# Sh3bgrl (SH3 domain-binding glutamic acid-rich-like protein) in Rattus norvegicus

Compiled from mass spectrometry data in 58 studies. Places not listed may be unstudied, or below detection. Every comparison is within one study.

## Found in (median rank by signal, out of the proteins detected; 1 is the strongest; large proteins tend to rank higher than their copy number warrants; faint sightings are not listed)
* lung [no. 480 of 5100 (1 study)]
* trigeminal ganglion [no. 540 of 4800 (1 study)]
* submandibular gland [no. 540 of 4700 (1 study)]
* thymus [no. 650 of 3800 (1 study)]
* colon [no. 450 of 1800 (1 study)]
* ovary [no. 540 of 2400 (1 study)]
* cortical neurons [no. 650 of 3300 (2 studies, 370 to 920)]
* cardiac fibroblasts [no. 600 of 2800 (1 study)]
* nucleus accumbens [no. 820 of 4600 (1 study)]
* cerebrospinal fluid [no. 390 of 990 (1 study)]
* medial prefrontal cortex [no. 860 of 4500 (1 study)]
* bronchoalveolar lavage fluid [no. 290 of 470 (1 study)]
* cerebral cortex [no. 850 of 3900 (1 study)]
* astrocytes [no. 700 of 2200 (2 studies, 390 to 1000)]
* prostate [no. 940 of 3900 (1 study)]
* kidney [no. 1300 of 6200 (4 studies, 1100 to 1600)]
* neurointermediate lobe of pituitary [no. 1500 of 7400 (2 studies, 880 to 2000)]
* cardiomyocytes [no. 1200 of 4200 (2 studies, 930 to 1400)]
* urine [no. 780 of 1900 (1 study)]
* PC12 cells [no. 1100 of 3700 (2 studies, 970 to 1300)]
* liver [no. 1200 of 3900 (6 studies, 920 to 1600)]
* cerebellar white matter [no. 1400 of 4900 (1 study)]
* testis [no. 1300 of 4400 (2 studies, 1100 to 1500)]
* hippocampus [no. 1400 of 4600 (8 studies, middle half 1100 to 1700)]
* oligodendrocyte precursor cells [no. 1300 of 3400 (1 study)]
* brain [no. 1300 of 3300 (5 studies, 1200 to 1900)]
* spinal dorsal horn [no. 970 of 1700 (1 study)]
* INS-1 cells [no. 1600 of 4600 (1 study)]
* left atrium [no. 1800 of 5600 (1 study)]
* primary hepatocytes [no. 1100 of 2200 (1 study)]
* heart left ventricle [no. 1500 of 3400 (3 studies, 1400 to 2200)]
* right atrium [no. 2000 of 5700 (1 study)]
* heart [no. 1700 of 4300 (6 studies, 1100 to 4000)]
* right ventricle [no. 1900 of 5300 (1 study)]
* neocortex [no. 1500 of 3300 (1 study)]
* skeletal muscle [no. 1500 of 3400 (1 study)]
* frontal cortex [no. 2200 of 6700 (1 study)]
* left ventricle [no. 2000 of 5400 (1 study)]
* cerebellum molecular layer [no. 2000 of 5100 (1 study)]
* medial amygdala [no. 1900 of 4500 (1 study)]
* primitive heart tube [no. 2500 of 7100 (1 study)]
* INS-1E cells [no. 1700 of 2500 (1 study)]
* heart primordium [no. 3000 of 7200 (1 study)]
* cultured neuronal cells [no. 4200 of 6300 (1 study)]

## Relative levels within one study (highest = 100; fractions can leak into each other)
* lung 100, kidney 26, testis 25, skeletal muscle 22

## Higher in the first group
* neonatal rat ventricular myocytes in culture | Tbx18 transduction vs GFP transduction | 1.6-fold (n=5)

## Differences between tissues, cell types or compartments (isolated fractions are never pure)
* Rattus norvegicus | cardiac fibroblasts vs cardiomyocytes | 1.6-fold higher (n=3)
* Rattus norvegicus | lung vs kidney | 3.6-fold higher (n=4)